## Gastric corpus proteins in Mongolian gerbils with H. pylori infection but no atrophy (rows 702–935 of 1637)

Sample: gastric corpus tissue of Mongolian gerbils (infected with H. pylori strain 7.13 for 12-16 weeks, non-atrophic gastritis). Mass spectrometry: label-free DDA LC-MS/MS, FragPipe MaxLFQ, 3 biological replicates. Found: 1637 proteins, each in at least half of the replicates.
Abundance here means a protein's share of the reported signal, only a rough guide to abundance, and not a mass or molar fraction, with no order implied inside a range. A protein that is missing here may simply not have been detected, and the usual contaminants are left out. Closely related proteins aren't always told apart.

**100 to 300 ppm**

| gene or accession | description | matched species |
| --- | --- | --- |
| Edf1 | Endothelial differentiation-related factor 1 | Rattus norvegicus |
| NP_001039154.1 | 26S proteasome regulatory subunit 4 |  |
| NP_001101323.1 | LUC7-like 2 pre-mRNA splicing factor |  |
| NP_001102452.2 | cofilin-2 |  |
| NP_001193542.1 | eIF5-mimic protein 2 |  |
| NP_001252892.1 | splicing factor 3B subunit 1 |  |
| RAC1 | Ras-related C3 botulinum toxin substrate 1 | Canis lupus |
| Rplp2 | Large ribosomal subunit protein P2 | Mus musculus |
| Srp54 | Signal recognition particle subunit SRP54 | Mus musculus |
| XP_003503689.1 | heterogeneous nuclear ribonucleoprotein R isoform X2 |  |
| XP_012975627.1 | peptidyl-prolyl cis-trans isomerase FKBP2 isoform X6 |  |
| XP_021482669.1 | solute carrier family 26 member 9 |  |
| XP_021483157.1 | ATP-citrate synthase |  |
| XP_021483159.1 | 2',3'-cyclic-nucleotide 3'-phosphodiesterase isoform X1 |  |
| XP_021483350.1 | collagen alpha-1(XI) chain, partial |  |
| XP_021483355.1 | hydroxysteroid dehydrogenase-like protein 2 |  |
| XP_021483662.1 | trans-Golgi network integral membrane protein 2-like |  |
| XP_021483979.1 | utrophin-like, partial |  |
| XP_021484313.1 | kinesin-1 heavy chain-like |  |
| XP_021484979.1 | MICOS complex subunit MIC27 |  |
| XP_021486328.1 | perilipin-4-like, partial |  |
| XP_021487596.1 | glycylpeptide N-tetradecanoyltransferase 1 |  |
| XP_021487671.1 | translocation protein SEC62 |  |
| XP_021487752.1 | NADH dehydrogenase [ubiquinone] 1 alpha subcomplex subunit 10, mitochondrial |  |
| XP_021488251.1 | fatty acid 2-hydroxylase |  |
| XP_021488806.1 | methylcrotonoyl-CoA carboxylase subunit alpha, mitochondrial |  |
| XP_021488938.1 | tight junction protein ZO-1 isoform X1 |  |
| XP_021489498.1 | nucleosome assembly protein 1-like 4 isoform X1 |  |
| XP_021490348.1 | synemin isoform X1 |  |
| XP_021491382.1 | lethal(2) giant larvae protein homolog 2 |  |
| XP_021491874.1 | TAR DNA-binding protein 43 |  |
| XP_021492351.1 | ladinin-1 |  |
| XP_021494539.1 | vacuolar protein sorting-associated protein 13C, partial |  |
| XP_021494620.1 | traB domain-containing protein isoform X1 |  |
| XP_021494961.1 | cytosolic 10-formyltetrahydrofolate dehydrogenase |  |
| XP_021495535.1 | protein ABHD14B |  |
| XP_021495572.1 | erlin-2 isoform X1 |  |
| XP_021495698.1 | protein Niban isoform X1 |  |
| XP_021495812.1 | specifically androgen-regulated gene protein isoform X1 |  |
| XP_021495914.1 | STE20-like serine/threonine-protein kinase isoform X1 |  |
| XP_021496057.1 | nodal modulator 1 |  |
| XP_021497640.1 | importin subunit beta-1 |  |
| XP_021497764.1 | clustered mitochondria protein homolog isoform X1 |  |
| XP_021498254.1 | tryptophan--tRNA ligase, cytoplasmic |  |
| XP_021498626.1 | annexin A7 isoform X1 |  |
| XP_021498774.1 | acyl-CoA synthetase family member 2, mitochondrial, partial |  |
| XP_021498807.1 | epsin-3 isoform X1 |  |
| XP_021498813.1 | ADP-ribosylation factor |  |
| XP_021499303.1 | cullin-associated NEDD8-dissociated protein 1 |  |
| XP_021499548.1 | arfaptin-1 isoform X1 |  |
| XP_021500740.1 | sulfide:quinone oxidoreductase, mitochondrial |  |
| XP_021501328.1 | inositol monophosphatase 1 |  |
| XP_021501909.1 | CD151 antigen |  |
| XP_021502797.1 | succinate dehydrogenase cytochrome b560 subunit, mitochondrial |  |
| XP_021503218.1 | eukaryotic translation initiation factor 3 subunit B |  |
| XP_021503253.1 | lysine--tRNA ligase isoform X2 |  |
| XP_021503900.1 | transcriptional activator protein Pur-beta |  |
| XP_021504158.1 | ras suppressor protein 1 |  |
| XP_021504313.1 |  |  |
| XP_021504378.1 | cytochrome c oxidase subunit 7A-related protein, mitochondrial |  |
| XP_021504449.1 | cytosolic non-specific dipeptidase |  |
| XP_021504645.1 | brain-specific angiogenesis inhibitor 1-associated protein 2-like protein 1 |  |
| XP_021504683.1 | protein CASC4 isoform X1 |  |
| XP_021505418.1 | neuroplastin isoform X1 |  |
| XP_021505666.1 | cation-dependent mannose-6-phosphate receptor |  |
| XP_021506088.1 | CD2-associated protein |  |
| XP_021506276.1 | up-regulated during skeletal muscle growth protein 5 |  |
| XP_021506441.1 | ADP/ATP translocase 1 |  |
| XP_021507041.1 | glycerol-3-phosphate dehydrogenase, mitochondrial |  |
| XP_021507099.1 | clathrin interactor 1 isoform X3 |  |
| XP_021507233.1 | fibronectin isoform X7 |  |
| XP_021507384.1 | histidine--tRNA ligase, cytoplasmic |  |
| XP_021507467.1 | prostaglandin reductase 1 |  |
| XP_021507913.1 | 26S proteasome non-ATPase regulatory subunit 6 |  |
| XP_021507968.1 | protein NDRG2 isoform X1 |  |
| XP_021508370.1 | unconventional myosin-XVIIIa-like isoform X1 |  |
| XP_021508623.1 | lipopolysaccharide-responsive and beige-like anchor protein isoform X1 |  |
| XP_021508661.1 | protein phosphatase 1 regulatory subunit 12A isoform X1 |  |
| XP_021508759.1 | plastin-1 |  |
| XP_021508848.1 | maleylacetoacetate isomerase isoform X1 |  |
| XP_021509151.1 | argininosuccinate synthase |  |
| XP_021509431.1 | D-dopachrome decarboxylase |  |
| XP_021510473.1 | proliferation-associated protein 2G4 |  |
| XP_021510498.1 | sulfite oxidase, mitochondrial |  |
| XP_021510600.1 | poly |  |
| XP_021510744.1 | protein kinase C delta-binding protein |  |
| XP_021510758.1 | 39S ribosomal protein L17, mitochondrial |  |
| XP_021510931.1 | cysteine-rich protein 2 |  |
| XP_021511169.1 | ATP-binding cassette sub-family D member 3 |  |
| XP_021511433.1 | mucin-5AC-like |  |
| XP_021511552.1 | spliceosome RNA helicase DDX39B |  |
| XP_021512011.1 | protein DJ-1 isoform X1 |  |
| XP_021512042.1 | translocon-associated protein subunit delta isoform X1 |  |
| XP_021512176.1 | N-acylneuraminate cytidylyltransferase |  |
| XP_021512463.1 | V-type proton ATPase catalytic subunit A, partial |  |
| XP_021512891.1 | peptidyl-prolyl cis-trans isomerase FKBP3 |  |
| XP_021513163.1 | cytochrome P450 2S1 isoform X1 |  |
| XP_021513183.1 | NADH dehydrogenase [ubiquinone] 1 alpha subcomplex assembly factor 4 |  |
| XP_021513447.1 | valacyclovir hydrolase |  |
| XP_021513965.1 | protein 4.1 isoform X1 |  |
| XP_021514199.1 | protein LYRIC isoform X2 |  |
| XP_021514743.1 | utrophin-like, partial |  |
| XP_021515984.1 | integrin alpha-6 |  |
| XP_021516402.1 | junction plakoglobin |  |
| XP_021516474.1 | twinfilin-1 |  |
| XP_021516762.1 | enoyl-CoA hydratase domain-containing protein 2, mitochondrial isoform X1 |  |
| XP_021517027.1 | single-stranded DNA-binding protein, mitochondrial |  |
| XP_021517775.1 | gastric intrinsic factor |  |
| XP_021517875.1 | short/branched chain specific acyl-CoA dehydrogenase, mitochondrial-like |  |
| XP_021518043.1 | dystrobrevin alpha |  |
| XP_021518148.1 | chloride intracellular channel protein 4 |  |
| XP_021518266.1 | acylamino-acid-releasing enzyme |  |
| XP_021518307.1 | omega-amidase NIT2-like |  |
| XP_021518396.1 | sulfotransferase 1C2 |  |
| XP_021518623.1 | glutamine--tRNA ligase |  |
| XP_021518797.1 | oxysterol-binding protein 1 |  |
| XP_021520073.1 | dihydropteridine reductase |  |

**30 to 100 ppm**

| id | description | matched species |
| --- | --- | --- |
| Arl8b | ADP-ribosylation factor-like protein 8B | Rattus norvegicus |
| COPS7A | COP9 signalosome complex subunit 7a | Pongo abelii |
| Gltp | Glycolipid transfer protein | Mus musculus |
| Hnrnpf | Heterogeneous nuclear ribonucleoprotein F | Rattus norvegicus |
| MYL9 | Myosin regulatory light polypeptide 9 | Pongo abelii |
| NP_001011192.1 | gamma-aminobutyric acid receptor-associated protein |  |
| NP_001096727.1 | sorting nexin-12 |  |
| NP_001099310.2 | ras-related protein Rab-5C |  |
| NP_001119520.1 | translation machinery-associated protein 7 |  |
| NP_001128221.1 | dolichyl-diphosphooligosaccharide--protein glycosyltransferase subunit STT3A |  |
| Psma2 | Proteasome subunit alpha type-2 | Mus musculus |
| SEC61A1 | Protein transport protein Sec61 subunit alpha isoform 1 | Pongo abelii |
| SNX6 | Sorting nexin-6 | Pongo abelii |
| XP_005076004.1 | 26S proteasome non-ATPase regulatory subunit 3 |  |
| XP_020827757.1 | calcium-binding protein 39 |  |
| XP_021482984.1 | apoptosis inhibitor 5 isoform X2 |  |
| XP_021483453.1 | annexin A10-like, partial |  |
| XP_021483501.1 | alpha-parvin |  |
| XP_021483899.1 | thioredoxin-related transmembrane protein 1 |  |
| XP_021484268.1 | magnesium transporter protein 1, partial |  |
| XP_021484447.1 | 28S ribosomal protein S6, mitochondrial |  |
| XP_021485110.1 | integrin alpha-1-like, partial |  |
| XP_021485177.1 | heterogeneous nuclear ribonucleoprotein H2 |  |
| XP_021486078.1 | high mobility group protein B1 |  |
| XP_021486314.1 | acyl-coenzyme A thioesterase 2, mitochondrial-like, partial |  |
| XP_021486339.1 | kinesin-1 heavy chain-like, partial |  |
| XP_021486594.1 | unconventional myosin-Id |  |
| XP_021486627.1 | BUB3-interacting and |  |
| XP_021486665.1 | actin-binding LIM protein 1 isoform X3 |  |
| XP_021486767.1 | mitochondrial pyruvate carrier 2 |  |
| XP_021487396.1 | UPF0577 protein KIAA1324 homolog isoform X1 |  |
| XP_021487568.1 | vesicle-fusing ATPase |  |
| XP_021487828.1 | NADH dehydrogenase [ubiquinone] 1 beta subcomplex subunit 2, mitochondrial |  |
| XP_021488203.1 | ATP-dependent RNA helicase DDX19A isoform X1 |  |
| XP_021488533.1 | ATP-dependent RNA helicase A isoform X1 |  |
| XP_021488640.1 | lon protease homolog, mitochondrial |  |
| XP_021488702.1 | ATP-dependent Clp protease proteolytic subunit, mitochondrial |  |
| XP_021489117.1 | mitochondrial carrier homolog 1 isoform X2 |  |
| XP_021490195.1 | T-complex protein 1 subunit eta |  |
| XP_021490726.1 | plastin-2 |  |
| XP_021491107.1 | transmembrane protein 214 |  |
| XP_021491523.1 | major vault protein |  |
| XP_021491679.1 | eukaryotic translation initiation factor 5B isoform X1 |  |
| XP_021491746.1 | ferritin heavy chain |  |
| XP_021492222.1 | ornithine aminotransferase, mitochondrial |  |
| XP_021492436.1 | eukaryotic translation initiation factor 3 subunit D |  |
| XP_021492474.1 | sorting nexin-5 isoform X2 |  |
| XP_021493057.1 | L-xylulose reductase |  |
| XP_021493113.1 |  |  |
| XP_021493351.1 | appetite-regulating hormone |  |
| XP_021493865.1 | constitutive coactivator of PPAR-gamma-like protein 1 |  |
| XP_021494463.1 | NADH dehydrogenase [ubiquinone] 1 alpha subcomplex subunit 5 |  |
| XP_021495041.1 | synaptosomal-associated protein 23 isoform X1 |  |
| XP_021495592.1 | proline synthase co-transcribed bacterial homolog protein |  |
| XP_021496287.1 | UDP-N-acetylhexosamine pyrophosphorylase isoform X1 |  |
| XP_021497169.1 | acidic leucine-rich nuclear phosphoprotein 32 family member B isoform X1 |  |
| XP_021497690.1 | puromycin-sensitive aminopeptidase |  |
| XP_021497845.1 | vasodilator-stimulated phosphoprotein isoform X1 |  |
| XP_021498881.1 | polypeptide N-acetylgalactosaminyltransferase 4 |  |
| XP_021499362.1 | alpha-adducin isoform X1 |  |
| XP_021499448.1 | interleukin enhancer-binding factor 3 isoform X1 |  |
| XP_021499581.1 | NAD-dependent protein deacetylase sirtuin-2 isoform X1 |  |
| XP_021499640.1 | 28S ribosomal protein S12, mitochondrial |  |
| XP_021499719.1 | phosphatidylinositol-binding clathrin assembly protein isoform X1 |  |
| XP_021499770.1 | caveolin-2 |  |
| XP_021500361.1 | serine/threonine-protein kinase 24 isoform X1 |  |
| XP_021500799.1 | serine/threonine-protein kinase PAK 2 |  |
| XP_021500834.1 | NADH dehydrogenase [ubiquinone] flavoprotein 3, mitochondrial |  |
| XP_021500889.1 | thioredoxin reductase 2, mitochondrial isoform X1 |  |
| XP_021501785.1 | heterogeneous nuclear ribonucleoprotein D0 isoform X1 |  |
| XP_021501855.1 | single Ig IL-1-related receptor isoform X1 |  |
| XP_021502755.1 | NADH dehydrogenase [ubiquinone] iron-sulfur protein 2, mitochondrial |  |
| XP_021503299.1 | asparagine synthetase [glutamine-hydrolyzing] isoform X1 |  |
| XP_021503302.1 | eukaryotic translation initiation factor 2A |  |
| XP_021505009.1 | NADPH--cytochrome P450 reductase |  |
| XP_021505408.1 | nucleolin |  |
| XP_021505571.1 | lysosome membrane protein 2 |  |
| XP_021505945.1 | dipeptidyl peptidase 3 |  |
| XP_021506438.1 | long-chain-fatty-acid--CoA ligase 1 isoform X1 |  |
| XP_021507682.1 | stromal interaction molecule 1 isoform X1 |  |
| XP_021507709.1 | nuclear mitotic apparatus protein 1 |  |
| XP_021508128.1 | eukaryotic translation initiation factor 3 subunit |  |
| XP_021509457.1 | F-actin-capping protein subunit alpha-2 |  |
| XP_021509765.1 | eukaryotic peptide chain release factor |  |
| XP_021509924.1 | secretory carrier-associated membrane protein 1 |  |
| XP_021510050.1 | nucleolar protein 58 isoform X1 |  |
| XP_021510094.1 | keratin, type II cytoskeletal 7 |  |
| XP_021510821.1 | mitochondrial antiviral-signaling protein |  |
| XP_021511107.1 | SEC23-interacting protein |  |
| XP_021511158.1 | protein RER1 |  |
| XP_021511469.1 | alcohol dehydrogenase 1 |  |
| XP_021511494.1 | ATP-dependent 6-phosphofructokinase, muscle type |  |
| XP_021512120.1 | glutathione S-transferase alpha-4 |  |
| XP_021512128.1 | aflatoxin B1 aldehyde reductase member 2 |  |
| XP_021512301.1 | ferritin light chain |  |
| XP_021512801.1 | argininosuccinate lyase |  |
| XP_021512947.1 | cytosol aminopeptidase |  |
| XP_021513239.1 | elongation factor Ts, mitochondrial |  |
| XP_021513519.1 | methionine--tRNA ligase, cytoplasmic isoform X1 |  |
| XP_021513898.1 | asporin |  |
| XP_021515550.1 | protein phosphatase 1 regulatory subunit 1B isoform X1 |  |
| XP_021515625.1 | methylmalonyl-CoA epimerase, mitochondrial |  |
| XP_021515758.1 | isocitrate dehydrogenase |  |
| XP_021516098.1 | torsin-1A-interacting protein 1 isoform X1 |  |
| XP_021516379.1 | monoacylglycerol lipase ABHD12-like |  |
| XP_021516418.1 | pregnancy zone protein-like |  |
| XP_021518308.1 | mitochondrial import receptor subunit TOM70 |  |
| XP_021518315.1 | mannose-1-phosphate guanyltransferase beta |  |
| XP_021518875.1 | calcium/calmodulin-dependent protein kinase type II subunit delta isoform X1 |  |
| XP_021519083.1 | integrin alpha-1, partial |  |
| XP_021519137.1 | translocating chain-associated membrane protein 1 |  |
| XP_021519770.1 | dolichyl-diphosphooligosaccharide--protein glycosyltransferase subunit 2 isoform X1 |  |
| XP_021519855.1 | DCC-interacting protein 13-alpha |  |
| XP_021519878.1 | prenylated Rab acceptor protein 1 |  |
| XP_021520024.1 | dynamin-like 120 kDa protein, mitochondrial |  |
| XP_021520029.1 | actin-related protein 2/3 complex subunit 2 |  |
| XP_021520217.1 | 1,4-alpha-glucan-branching enzyme-like, partial |  |